Title: Stationary versus exponential phase proteome of Saccharomyces cerevisiae in glucose medium

Budding yeast grown in rich glucose medium (YPD) was harvested in stationary phase and compared with cells in exponential phase. Once glucose runs out, yeast passes through the diauxic shift. It derepresses respiration, gluconeogenesis and the glyoxylate cycle to consume the ethanol it made, and then slows growth and protein synthesis.

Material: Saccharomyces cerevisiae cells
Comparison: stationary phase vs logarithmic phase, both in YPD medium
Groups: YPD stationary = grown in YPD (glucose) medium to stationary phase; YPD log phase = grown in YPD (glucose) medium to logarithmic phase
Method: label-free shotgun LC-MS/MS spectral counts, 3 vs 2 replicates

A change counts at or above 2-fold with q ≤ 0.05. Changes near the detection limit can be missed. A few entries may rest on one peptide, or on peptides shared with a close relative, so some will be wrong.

Of 3532 proteins tested, 49 were higher and 8 lower in “YPD stationary” than in “YPD log phase”.

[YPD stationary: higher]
Heat shock protein SSA3 (SSA3): 69×, 3/3 agree, q=0.04; Malate synthase 1 (MLS1): 48×, 3/3 agree, q=0.02; Isocitrate lyase (ICL1): 40×, 3/3 agree, q=0.01; Formate dehydrogenase 1 (FDH1): 28×, 3/3 agree, q=0.01; Alpha-mannosidase (AMS1): 28×, 3/3 agree, q=0.05; Citrate synthase, peroxisomal (CIT2): 18×, 3/3 agree, q=0.04; NAD-specific glutamate dehydrogenase (GDH2): 14×, 3/3 agree, q=0.02; Mitochondrial outer membrane protein OM45 (OM45): 12×, 3/3 agree, q=0.04; Altered inheritance of mitochondria protein 41, mitochondrial (AIM41): 11×, 3/3 agree, q=0.04; L-lactate dehydrogenase (cytochrome) (CYB2): 11×, 3/3 agree, q=0.04; Calcium/calmodulin-dependent protein kinase I (CMK1): 11×, 3/3 agree, q=0.04; Protease B inhibitor 2 (PBI2): 10×, 3/3 agree, q=0.05; Protein PET10 (PET10): 10×, 3/3 agree, q=0.04; D-lactate dehydrogenase [cytochrome] 1, mitochondrial (DLD1): 8×, 3/3 agree, q=0.04; Acetyl-CoA hydrolase (ACH1): 7.3×, 3/3 agree, q=0.04; Pyruvate carboxylase 1 (PYC1): 6.3×, 3/3 agree, q=0.04; Catalase T (CTT1): 6×, 3/3 agree, q=0.04; Glycerol-3-phosphate dehydrogenase, mitochondrial (GUT2): 5.2×, 3/3 agree, q=0.05; Meiotic sister chromatid recombination protein 1 (MSC1): 4.8×, 3/3 agree, q=0.03; Heat shock protein 26 (HSP26): 4.7×, 3/3 agree, q=0.02; ATP-dependent molecular chaperone HSP82 (HSP82): 4.2×, 3/3 agree, q=0.04.
Cytochrome b-c1 complex subunit 2, mitochondrial (QCR2): 4.1×, 3/3 agree, q=0.04; Superoxide dismutase [Mn], mitochondrial (SOD2): 4.1×, 3/3 agree, q=0.04; Heat shock protein 78, mitochondrial (HSP78): 3.3×, 3/3 agree, q=0.04; Malate dehydrogenase, mitochondrial (MDH1): 3×, 3/3 agree, q=0.04; Glucokinase-1 (GLK1): 3×, 3/3 agree, q=0.04; Potassium-activated aldehyde dehydrogenase, mitochondrial (ALD4): 2.7×, 3/3 agree, q=0.05; Aconitate hydratase, mitochondrial (ACO1): 2.5×, 3/3 agree, q=0.04; Heat shock protein 104 (HSP104): 2.4×, 3/3 agree, q=0.04.

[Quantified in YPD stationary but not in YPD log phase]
Protein HBT1 (HBT1): 3/3 replicates; Phosphoenolpyruvate carboxykinase (ATP) (PCK1): 3/3 replicates; Fructose-1,6-bisphosphatase (FBP1): 3/3 replicates; Acetyl-coenzyme A synthetase 1 (ACS1): 3/3 replicates; Isocitrate dehydrogenase [NADP] cytoplasmic (IDP2): 3/3 replicates; Carnitine O-acetyltransferase, mitochondrial (CAT2): 3/3 replicates; Protein GRE1 (GRE1): 3/3 replicates; NADP-specific glutamate dehydrogenase 2 (GDH3): 3/3 replicates; Protein adenylyltransferase SelO, mitochondrial (FMP40): 3/3 replicates; Alanine--glyoxylate aminotransferase 1 (AGX1): 3/3 replicates; Alcohol dehydrogenase 2 (ADH2): 3/3 replicates; Inositol-3-phosphate synthase (INO1): 3/3 replicates.
Acyl-coenzyme A oxidase (POX1): 3/3 replicates; Putative mitochondrial carnitine O-acetyltransferase (YAT1): 3/3 replicates; Peroxisomal catalase A (CTA1): 3/3 replicates; Carnitine O-acetyltransferase YAT2 (YAT2): 3/3 replicates; Sorting nexin-4 (SNX4): 3/3 replicates; Periplasmic acid trehalase ATH1 (ATH1): 3/3 replicates; Probable pyridoxal 5'-phosphate synthase subunit SNZ3 (SNZ3): 3/3 replicates; Mitochondrial 2-methylisocitrate lyase ICL2 (ICL2): 3/3 replicates.

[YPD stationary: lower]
ATP-dependent permease PDR12 (PDR12): 18×, 3/3 agree, q=0.04; Small ribosomal subunit protein eS1B (RPS1B): 16×, 3/3 agree, q=0.02; ATP-dependent molecular chaperone HSC82 (HSC82): 7×, 3/3 agree, q=0.03; Large ribosomal subunit protein uL30A (RPL7A): 5.4×, 3/3 agree, q=0.04; Pyruvate carboxylase 2 (PYC2): 5.2×, 3/3 agree, q=0.04; Pyruvate kinase 1 (CDC19): 2.2×, 3/3 agree, q=0.04; Elongation factor 3A (YEF3): 2.1×, 3/3 agree, q=0.04.

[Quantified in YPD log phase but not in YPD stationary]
NET1-associated nuclear protein 1 (NAN1): 2/2 replicates.

Gluconeogenic enzymes (PCK1, FBP1), the glyoxylate cycle (ICL1, MLS1, CIT2), ethanol and acetate utilisation (ADH2, ACS1) and mitochondrial proteins rise, and several are detected only in stationary cells. Stress proteins such as HSP26, HSP104, CTT1 and SSA3 also increase. Ribosomal proteins, pyruvate kinase (CDC19) and the constitutive HSP90 isoform HSC82 decrease, while the inducible HSP82 goes up.